Chaetomium thermophilum CTHT_0037010 (WSC domain-containing protein) [G0S7P0]

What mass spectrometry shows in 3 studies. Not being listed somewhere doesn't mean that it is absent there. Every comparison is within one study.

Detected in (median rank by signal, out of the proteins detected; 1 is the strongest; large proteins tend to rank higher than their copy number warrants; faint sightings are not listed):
• cultured cells — no. 870 of 5000 (1 study)
• mycelium — no. 980 of 3700 (1 study)

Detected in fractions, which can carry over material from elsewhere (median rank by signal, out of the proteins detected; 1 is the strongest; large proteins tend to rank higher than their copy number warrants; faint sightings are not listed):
• cultured cells, high-molecular-weight SEC fractions — no. 680 of 3000 (1 study)